## teg-4 Splicing factor 3B subunit 3, Caenorhabditis elegans

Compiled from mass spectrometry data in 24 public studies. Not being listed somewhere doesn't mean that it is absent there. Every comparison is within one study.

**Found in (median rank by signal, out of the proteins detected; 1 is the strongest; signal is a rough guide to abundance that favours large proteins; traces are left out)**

embryo: rank 500 of 1900 (1 study)
young adult: rank 810 of 4900 (3 studies, 700 to 1200)
gonad: rank 630 of 2500 (1 study)
whole animal: rank 1000 of 4700 (4 studies, 890 to 1300)
larva: rank 890 of 3300 (1 study)
dauer larva: rank 960 of 3100 (1 study)
whole body: rank 1700 of 5100 (5 studies, 780 to 2500)
whole organism: rank 1800 of 4100 (6 studies, 1400 to 2500)

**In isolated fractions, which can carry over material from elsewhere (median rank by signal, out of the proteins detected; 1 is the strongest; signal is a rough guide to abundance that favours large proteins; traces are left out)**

whole-animal lysate, soluble fraction: rank 920 of 4000 (1 study)

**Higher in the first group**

insoluble protein aggregates from Caenorhabditis elegans | day 6 vs day 0, wild type | 1.6× (n=3)
insoluble fraction of lysate from non-synchronized hsp-17 deletion Caenorhabditis elegans heated at 37 °C | added Sip1 vs no added chaperone | 2.4× (n=4)

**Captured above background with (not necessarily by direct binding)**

GFP-Trap pull-downs from Caenorhabditis elegans | GCN-1 pull-down vs N2 control | quantified only in GCN-1 IP (n=3)
antiserum co-immunoprecipitations from lysate of mixed-stage Caenorhabditis elegans worms | Sip1 pull-down vs pre-immune serum control, at 37 °C | 2.6× (n=3)
TurboID proximity-labelling pull-downs from adult Caenorhabditis elegans | TurboID::NPP-14 pull-down vs TurboID::PIE-1 3'UTR control | 3.3× (n=3)

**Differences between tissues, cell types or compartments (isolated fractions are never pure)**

Caenorhabditis elegans | gonad vs intestine, single-worm tissue | 10× higher (n=6)
Caenorhabditis elegans | gonad vs intestine, tissue pooled from five worms | 4.4× higher (n=4)
Caenorhabditis elegans | gonad vs intestine | 18× higher (n=3)